Homo sapiens S100A11 – Protein S100-A11 (entries 1 to 270 of 1351)

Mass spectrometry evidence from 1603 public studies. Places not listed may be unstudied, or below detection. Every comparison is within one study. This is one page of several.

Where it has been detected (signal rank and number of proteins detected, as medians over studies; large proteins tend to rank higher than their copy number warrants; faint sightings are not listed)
• circulating osteoprogenitor cells	#6 of 2900 (1 study)
• intestinal epithelial cell monolayers	#13 of 5500 (1 study)
• skin organoid epidermis	#16 of 7100 (1 study)
• HGEK-16 gingival keratinocytes (Homo sapiens with Aggregatibacter aphrophilus)	#11 of 3300 (1 study)
• HGEK-16 gingival keratinocytes (Homo sapiens with Aggregatibacter aphrophilus with Aggregatibacter actinomycetemcomitans)	#12 of 3300 (1 study)
• HGEK-16 gingival keratinocytes (Homo sapiens with Aggregatibacter actinomycetemcomitans)	#12 of 3300 (1 study)
• SCaBER cells	#16 of 5400 (1 study)
• jejunal enteroids	#18 of 6700 (1 study)
• olfactory neuroepithelial cells	#13 of 2900 (1 study)
• HMEC-1 cells	#14 of 3300 (1 study)
• HGEK-16 gingival keratinocytes	#14 of 3100 (1 study)
• AGS cells	#19 of 5300 (3 studies, 7 to 19)
• prostate cancer organoids	#24 of 7100 (1 study)
• NCI-H23 cells	#23 of 5400 (2 studies, 16 to 30)
• head and neck squamous cell carcinoma tumor	#31 of 9200 (1 study)
• MDA-MB-436 cells	#14 of 1600 (1 study)
• adipose-derived stem cells	#21 of 3100 (1 study)
• nasal epithelium ALI culture (Homo sapiens with Severe acute respiratory syndrome coronavirus 2)	#26 of 4300 (1 study)
• epithelial cells	#22 of 2900 (1 study)
• pancreatic cancer cell lines	#25 of 3500 (1 study)
• nasal epithelium ALI culture	#30 of 4300 (1 study)
• AsPC-1 cells	#29 of 4000 (3 studies, 23 to 83)
• organotypic epidermis	#40 of 6700 (1 study)
• stratum corneum	#30 of 3500 (1 study)
• bone marrow mesenchymal progenitor cells	#31 of 3500 (1 study)
• gingival fibroblasts (Homo sapiens with Human alphaherpesvirus 1)	#38 of 5200 (1 study)
• mature monocyte-derived dendritic cells (Homo sapiens with human herpesvirus 2)	#35 of 3800 (1 study)
• monocyte-derived mature dendritic cells (Homo sapiens with Human alphaherpesvirus 2)	#38 of 3900 (1 study)
• epidermis of skin equivalent	#37 of 3700 (1 study)
• tumor-associated macrophages	#44 of 4700 (2 studies, 15 to 73)
• air-liquid interface bronchial epithelial cultures (Homo sapiens with Rhinovirus C)	#30 of 1900 (1 study)
• PANC-1 and stellate cell co-culture	#35 of 2200 (1 study)
• OMM2.5 cells	#44 of 3400 (1 study)
• hCMEC/D3 cells	#58 of 5500 (2 studies, 40 to 75)
• amnion	#36 of 2100 (1 study)
• KM12SM cells	#65 of 6700 (1 study)
• monocyte-derived mature dendritic cells (Homo sapiens with Human alphaherpesvirus 1)	#51 of 3900 (1 study)
• alveolar type 2 epithelial cells	#43 of 2600 (1 study)
• HFF-1 cells (Homo sapiens with Monkeypox virus)	#47 of 3000 (1 study)
• enteroids	#68 of 6300 (1 study)
• Caki-1 cells	#41 of 2200 (3 studies, 10 to 260)
• RPMI-8226 cells	#61 of 4900 (3 studies, 30 to 180)
• OCI cells	#47 of 2900 (1 study)
• cholangiocytes	#76 of 7500 (1 study)
• H292 cells	#36 of 1700 (1 study)
• MFM223 and MDA-MB-231 cells	#74 of 6900 (1 study)
• RD cells	#78 of 7700 (2 studies, 49 to 110)
• leukemic stem/progenitor cells	#80 of 7800 (1 study)
• Huh7 cells (Homo sapiens with Zika virus)	#39 of 1800 (1 study)
• BeWo b30 cells	#59 of 4000 (1 study)
• SK-BR-3 cells	#71 of 5600 (3 studies, 41 to 390)
• pancreatic stroma	#44 of 2000 (1 study)
• HPAC cells	#49 of 2400 (3 studies, 27 to 150)
• monocyte-derived mature dendritic cells	#63 of 3900 (1 study)
• esophageal epithelium	#52 of 2500 (1 study)
• lung adenocarcinoma cells	#89 of 7100 (2 studies, 37 to 140)
• Capan-2 cells	#52 of 2400 (3 studies, 34 to 77)
• endometrium	#67 of 4000 (1 study)
• BJ-5ta cells	#88 of 6400 (1 study)
• aortic valve	#68 of 3800 (1 study)
• memory T cells	#83 of 5500 (1 study)
• mobilized peripheral blood CD34+ cells	#100 of 8300 (1 study)
• myoblasts (Homo sapiens with Zika virus)	#65 of 3300 (1 study)
• brown adipocytes	#63 of 3100 (1 study)
• OE19 cells	#65 of 3200 (1 study)
• jejunal mucosa	#92 of 6400 (1 study)
• urothelial cells (Homo sapiens with BK polyomavirus)	#100 of 7500 (1 study)
• SeAx cells	#68 of 3500 (1 study)
• IMR-90 cells	#100 of 7500 (1 study)
• skin-derived mast cells	#74 of 4100 (1 study)
• aortic smooth muscle cells	#84 of 5300 (1 study)
• bronchial epithelial cells	#74 of 3700 (3 studies, 17 to 80)
• bronchial epithelial cells (Homo sapiens with Severe acute respiratory syndrome-related coronavirus)	#90 of 5400 (1 study)
• urothelial cells	#110 of 7500 (1 study)
• Huh7 cells (Homo sapiens with Poliovirus)	#52 of 1800 (1 study)
• KGN cells	#80 of 4100 (3 studies, 48 to 290)
• monocyte-derived macrophages	#74 of 3400 (11 studies, middle half 52 to 120)
• LM3 cells	#93 of 5300 (1 study)
• CFPAC-1 cells	#60 of 2200 (2 studies, 42 to 78)
• bronchial epithelial cells (Homo sapiens with Severe acute respiratory syndrome coronavirus 2)	#95 of 5400 (1 study)
• lymphoma cell lines	#120 of 9100 (1 study)
• transplanted colon organoids	#90 of 4700 (1 study)
• CD4+ CAR-T cells	#94 of 5100 (1 study)
• foreskin fibroblasts	#73 of 3000 (3 studies, 62 to 250)
• testicular peritubular cells	#68 of 2600 (2 studies, 52 to 83)
• HSMM-C3 cells	#86 of 4100 (1 study)
• RCC4 cells	#110 of 6300 (1 study)
• intrahepatic cholangiocarcinoma cell lines	#72 of 2700 (1 study)
• ocular surface	#56 of 1600 (1 study)
• Huh7 cells (Homo sapiens with Dengue virus)	#60 of 1800 (1 study)
• SGBS preadipocytes	#72 of 2600 (1 study)
• NCI-H2030 cells	#110 of 5600 (2 studies, 93 to 120)
• mature monocyte-derived dendritic cells (Homo sapiens with human herpesvirus 1)	#90 of 3800 (1 study)
• tumor interstitial fluid	#55 of 1400 (2 studies, 35 to 75)
• pancreatic tumor	#110 of 5100 (4 studies, 7 to 140)
• EBC-1 cells	#110 of 5000 (2 studies, 66 to 140)
• umbilical vein endothelial cells	#96 of 4100 (6 studies, 45 to 1000)
• colorectal adenoma	#110 of 5200 (2 studies, 75 to 140)
• MCF10A cells	#89 of 3400 (11 studies, middle half 48 to 170)
• iPSC-derived myoblasts	#120 of 5700 (1 study)
• SKM-1 cells	#120 of 6000 (1 study)
• HPAF-II cells	#95 of 3800 (2 studies, 84 to 110)
• JHOC-5 cells	#130 of 6900 (2 studies, 120 to 130)
• H1975 cells	#86 of 3000 (1 study)
• microglia	#130 of 7200 (1 study)
• blood outgrowth endothelial cells	#140 of 8300 (1 study)
• tear fluid	#72 of 2100 (8 studies, middle half 44 to 100)
• endothelial colony forming cells	#140 of 8300 (1 study)
• SW480 cells	#130 of 6500 (9 studies, middle half 48 to 910)
• lymph node	#72 of 2000 (1 study)
• PANC-1 cells	#99 of 3800 (8 studies, middle half 63 to 220)
• low-grade serous ovarian carcinoma cell lines	#120 of 5500 (1 study)
• Hs68 cells	#55 of 1200 (1 study)
• metastatic tumor	#74 of 2100 (1 study)
• Calu-3 cells (Homo sapiens with Severe acute respiratory syndrome coronavirus 2)	#140 of 7400 (4 studies, 41 to 870)
• liver endothelial cells	#150 of 8400 (1 study)
• small airway	#85 of 2600 (1 study)
• lung endothelial cells	#150 of 8500 (1 study)
• THP-1 macrophages	#94 of 3200 (11 studies, middle half 13 to 310)
• THP-1 cells (Homo sapiens with Mycobacterium marinum)	#93 of 3100 (1 study)
• OCI-AML2 cells	#120 of 5200 (2 studies, 99 to 150)
• Hs 766T cells	#84 of 2400 (2 studies, 41 to 130)
• pancreatic stellate cells	#88 of 2600 (2 studies, 27 to 150)
• KURAMOCHI cells	#120 of 5100 (1 study)
• cultured cancer cells	#160 of 8300 (1 study)
• SCC61 cells	#100 of 3300 (1 study)
• A549-ACE2 cells (Homo sapiens with Severe acute respiratory syndrome-related coronavirus)	#130 of 5700 (1 study)
• hepatic stellate cells	#140 of 6400 (1 study)
• MM.1S cells	#130 of 5600 (8 studies, middle half 28 to 150)
• MCF7 cells	#120 of 4200 (37 studies, middle half 47 to 320)
• SK-HEP-1 cells	#110 of 3600 (1 study)
• pancreatic duct-like organoids	#130 of 5200 (2 studies, 55 to 200)
• NCI-H292 cells	#81 of 2000 (1 study)
• HaCaT cells	#86 of 2300 (10 studies, middle half 27 to 190)
• epidermis	#78 of 1900 (5 studies, 20 to 790)
• cardiac endothelial cells	#170 of 8400 (1 study)
• Panc 10.05 cells	#130 of 5500 (1 study)
• honeycomb cyst airway	#110 of 3500 (1 study)
• infrarenal aorta	#88 of 2300 (1 study)
• ovarian tumor	#160 of 7300 (3 studies, 130 to 200)
• pancreatic ductal adenocarcinoma cells	#70 of 1400 (1 study)
• BEAS-2B cells	#93 of 2500 (3 studies, 37 to 320)
• peripheral blood AML blasts	#140 of 5500 (1 study)
• gastric tumor tissue	#72 of 1500 (1 study)
• epithelium overlying fibroblastic foci	#94 of 2500 (1 study)
• gingiva	#71 of 1400 (1 study)
• choroid plexus organoids	#150 of 6300 (1 study)
• nasal secretions	#70 of 1400 (1 study)
• stem cell-derived islets	#130 of 4700 (1 study)
• HFF-1 cells	#130 of 4700 (4 studies, 32 to 300)
• colorectal tumor	#120 of 4000 (5 studies, 72 to 330)
• SUM159PT cells	#140 of 5600 (6 studies, 69 to 680)
• vagina (microbial community with Homo sapiens)	#44 of 520 (1 study)
• 786-O cells	#78 of 1600 (3 studies, 29 to 200)
• MOLM-13 cells	#150 of 5800 (3 studies, 130 to 360)
• H4 neuroglioma cells	#120 of 3500 (1 study)
• H1944 cells	#100 of 2700 (1 study)
• neutrophils	#110 of 3100 (4 studies, 25 to 360)
• esophagus	#100 of 2800 (6 studies, 16 to 480)
• mesenchymal stem cells	#140 of 4800 (4 studies, 64 to 200)
• lung	#110 of 3100 (11 studies, middle half 75 to 270)
• SKOV3-IP1 cells	#160 of 6300 (1 study)
• jejunal enterocytes	#160 of 6200 (1 study)
• LS1034 cells	#180 of 7900 (1 study)
• HEK293A cells	#130 of 4400 (1 study)
• Mono-Mac-6 cells	#160 of 6000 (1 study)
• HCC1937 cells	#130 of 4100 (1 study)
• lung airway cells	#80 of 1500 (1 study)
• exocrine pancreas parenchyma	#100 of 2500 (1 study)
• lung microvascular endothelial cells	#140 of 4600 (1 study)
• MM6 cells	#160 of 5900 (1 study)
• peripheral blood leukemia cells	#160 of 5600 (3 studies, 120 to 200)
• uterine fluid	#100 of 2400 (1 study)
• AC16 cells	#170 of 6500 (2 studies, 49 to 300)
• 143B cells	#140 of 4500 (1 study)
• kidney endothelial cells	#200 of 8500 (1 study)
• dermal fibroblasts	#160 of 5300 (10 studies, middle half 54 to 500)
• colon organoids	#130 of 3300 (3 studies, 41 to 2200)
• Huh7 xenograft tumor (Homo sapiens with Mus musculus)	#150 of 4400 (1 study)
• OVCAR-3 cells	#190 of 7300 (3 studies, 120 to 1200)
• monocyte-derived dendritic cells	#100 of 2100 (1 study)
• A431 cells	#180 of 6200 (4 studies, 7 to 620)
• KM12C cells	#190 of 6800 (1 study)
• olfactory mucosa	#130 of 3300 (1 study)
• iPSC-derived microglia	#160 of 4800 (4 studies, 15 to 540)
• placental villi (Homo sapiens with Zika virus)	#130 of 3200 (1 study)
• BJ fibroblasts	#120 of 2500 (1 study)
• EGI-1 cells	#180 of 5800 (1 study)
• CD8+ CAR-T cells	#190 of 6400 (1 study)
• brain endothelial cells	#220 of 8500 (1 study)
• PLB-985 cells	#180 of 5900 (1 study)
• tonsil	#140 of 3600 (2 studies, 85 to 200)
• Calu-3 cells	#210 of 7400 (2 studies, 72 to 340)
• U-937 cells	#170 of 4900 (7 studies, 58 to 1600)
• SQ20B cells	#140 of 3200 (1 study)
• endometrial stromal cells	#86 of 1300 (1 study)
• HCA2 fibroblasts	#110 of 2000 (1 study)
• H441 cells	#210 of 7600 (3 studies, 140 to 380)
• gastric cancer cell lines	#210 of 7500 (1 study)
• N/TERT keratinocytes	#170 of 4700 (1 study)
• menstrual blood-derived mesenchymal stem cells	#88 of 1300 (1 study)
• OCI-AML3 cells	#160 of 4300 (3 studies, 160 to 290)
• intestinal organoid monolayers (Homo sapiens with microbial community)	#200 of 6300 (1 study)
• hepatic progenitor cells	#140 of 3400 (1 study)
• medulla-derived Silk-Ovarioids	#60 of 580 (1 study)
• PSN1 cells	#240 of 8900 (1 study)
• myoblasts	#130 of 2700 (2 studies, 61 to 200)
• epidermal keratinocytes	#140 of 2900 (3 studies, 4 to 920)
• PL-21 cells	#190 of 5700 (1 study)
• induced regulatory T cells	#150 of 3500 (1 study)
• craniopharyngioma	#160 of 3600 (1 study)
• bronchoalveolar lavage fluid (Homo sapiens with Severe acute respiratory syndrome coronavirus 2)	#70 of 720 (1 study)
• thrombus	#120 of 2300 (1 study)
• bronchoalveolar lavage fluid	#110 of 1800 (5 studies, 93 to 480)
• colon cancer cells	#200 of 6100 (1 study)
• HUVEC-CS cells	#200 of 5900 (1 study)
• aortic endothelial cells	#210 of 6100 (2 studies, 180 to 230)
• white blood cells	#120 of 2100 (2 studies, 28 to 210)
• RH36 cells	#170 of 4300 (1 study)
• keratinocytes	#170 of 4100 (6 studies, 5 to 780)
• epiretinal membrane	#90 of 1200 (1 study)
• RPTEC/TERT1 cells	#150 of 3300 (2 studies, 130 to 170)
• HT-29 cells	#230 of 7100 (6 studies, 43 to 390)
• ReN-derived astrocytes	#130 of 2300 (1 study)
• subcutaneous adipose tissue	#130 of 2200 (3 studies, 110 to 150)
• nasopharyngeal swab (Homo sapiens with Severe acute respiratory syndrome coronavirus 2)	#27 of 100 (1 study)
• AML cells	#210 of 6000 (3 studies, 100 to 2100)
• placental villi	#160 of 3200 (1 study)
• H4 cells	#200 of 5100 (1 study)
• rectal cancer	#170 of 4000 (1 study)
• coronary artery endothelial cells	#170 of 3900 (4 studies, 60 to 660)
• skin mast cells	#150 of 2900 (1 study)
• colon goblet cells	#230 of 6800 (1 study)
• hepatocyte-like cells	#160 of 3300 (1 study)
• monocytes	#150 of 2900 (4 studies, 37 to 620)
• vestibular schwannoma	#65 of 530 (1 study)
• SCC-25 cells	#160 of 3300 (1 study)
• renal proximal tubular epithelial cells	#240 of 7500 (1 study)
• SK-OV-3 cells	#160 of 2900 (5 studies, 67 to 210)
• carotid artery	#100 of 1200 (2 studies, 87 to 110)
• bone marrow leukemic blasts	#130 of 2200 (1 study)
• T47D cells	#190 of 4300 (8 studies, middle half 79 to 330)
• buccal epithelial cells	#61 of 440 (1 study)
• SiHa cells (Homo sapiens with Human papillomavirus type 16)	#180 of 3900 (1 study)
• liver sinusoidal endothelial cells	#240 of 6800 (1 study)
• SaOS-2 cells	#210 of 5400 (2 studies, 120 to 310)
• MSTO-211H spheroids	#56 of 360 (1 study)
• NCI-H1650 cells	#170 of 3300 (1 study)
• mature monocyte-derived dendritic cells	#180 of 3800 (1 study)
• U-87 MG cells	#210 of 5200 (4 studies, 110 to 510)
• RMG-1 cells	#150 of 2500 (1 study)
• HPDE cells	#150 of 2500 (1 study)
• articular chondrocytes	#190 of 4000 (2 studies, 44 to 330)
• trophoblast stem cells	#220 of 5200 (2 studies, 65 to 370)
• skin fibroblasts	#190 of 4100 (9 studies, middle half 79 to 570)
• SK-MEL-239 cells	#210 of 4700 (1 study)
• HCC827 cells	#200 of 4500 (2 studies, 50 to 360)
• kidney tubular epithelial cells	#290 of 9200 (1 study)
• ACH-3P cells	#160 of 2600 (1 study)
• colon	#160 of 2700 (11 studies, middle half 120 to 670)
• amniotic fluid cells	#150 of 2200 (2 studies, 8 to 280)
• renal proximal tubular epithelial cells (Homo sapiens with BK polyomavirus)	#270 of 7500 (1 study)
• inner limiting membrane	#82 of 670 (1 study)
• U1 cells (Homo sapiens with Human immunodeficiency virus 1)	#260 of 6400 (1 study)
• distal colon	#130 of 1600 (1 study)
• SK-N-SH cells (Homo sapiens with Japanese encephalitis virus)	#180 of 3200 (1 study)
• HFFF-TERT fibroblasts (Homo sapiens with human cytomegalovirus)	#240 of 5800 (1 study)
• synovial fibroblasts	#200 of 4100 (2 studies, 15 to 390)
• iPSC-derived macrophages	#220 of 4500 (4 studies, 6 to 1300)
• luminal progenitor cells	#240 of 5800 (1 study)